**Fyn, Tyrosine-protein kinase Fyn in Rattus norvegicus [Q62844]**

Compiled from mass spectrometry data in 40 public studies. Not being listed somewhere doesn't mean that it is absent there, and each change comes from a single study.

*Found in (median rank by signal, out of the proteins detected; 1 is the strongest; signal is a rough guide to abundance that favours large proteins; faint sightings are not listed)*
  oligodendrocyte precursor cells	rank 300 of 3400 (1 study)
  trigeminal ganglion	rank 890 of 4800 (1 study)
  nucleus accumbens	rank 1100 of 5900 (2 studies, 1000 to 1100)
  cortical neurons	rank 1000 of 4700 (1 study)
  spinal cord	rank 1500 of 6200 (3 studies, 980 to 1700)
  cerebellum molecular layer	rank 1400 of 5100 (1 study)
  cerebellar white matter	rank 1300 of 4900 (1 study)
  lateral septum	rank 1200 of 3800 (1 study)
  cardiac fibroblasts	rank 1400 of 2800 (1 study)
  lung	rank 2500 of 7600 (2 studies, 2400 to 2500)
  hippocampus	rank 2000 of 4600 (8 studies, middle half 1200 to 2200)
  brain	rank 1900 of 3000 (4 studies, 1000 to 2500)
  frontal cortex	rank 2600 of 5800 (2 studies, 2000 to 3300)
  neocortex	rank 2000 of 3300 (1 study)
  medial amygdala	rank 2400 of 4500 (1 study)
  heart	rank 2900 of 6500 (2 studies, 2700 to 3200)
  cardiomyocytes	rank 2400 of 4200 (2 studies, 1900 to 2900)
  heart left ventricle	rank 2200 of 3600 (2 studies, 2100 to 2400)
  medial prefrontal cortex	rank 2800 of 4500 (1 study)
  glomerulus	rank 3400 of 6200 (1 study)
  testis	rank 3600 of 5600 (1 study)
  INS-1E cells	rank 5000 of 10000 (1 study)
  bone marrow mesenchymal stromal cells	rank 5000 of 7300 (1 study)

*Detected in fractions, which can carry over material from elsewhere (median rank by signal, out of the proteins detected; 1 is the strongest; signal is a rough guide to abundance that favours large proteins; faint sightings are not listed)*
  cultured neurons, membranes	rank 250 of 2300 (1 study)
  L6 myoblasts, membranes	rank 830 of 6200 (1 study)
  hippocampus, synaptoneurosomes	rank 740 of 3800 (1 study)
  INS-1E cells, nucleus	rank 1700 of 9300 (1 study)

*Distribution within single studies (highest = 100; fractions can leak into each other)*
  fractions of INS-1E cells: nucleus 100, membranes 18, whole 14, cytoplasm 3

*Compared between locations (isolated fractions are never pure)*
  Rattus norvegicus brain; synaptic vesicle fraction vs synaptosome fraction: 1.7× higher (n=3)
  Rattus norvegicus; cardiac fibroblasts vs cardiomyocytes: 1.7× higher (n=3)
  Rattus norvegicus INS-1E cells; cytoplasm vs total lysate: 5.6× lower (n=3)
  Rattus norvegicus INS-1E cells; nucleus vs total lysate: 6.5× higher (n=3)
  Rattus norvegicus; lung vs kidney: quantified only in lung (n=4)

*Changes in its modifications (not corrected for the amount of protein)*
  S21 phosphorylation (Q62844): differentiated rat L6 myotubes; TPA vs untreated: 2.6× higher (n=3)
  S25 phosphorylation (Q62844): differentiated rat L6 myotubes; TPA vs untreated: 29× higher (n=3)
  S25 phosphorylation (Q62844): differentiated rat L6 myotubes; hyperosmotic stress vs untreated: 5.1× higher (n=3)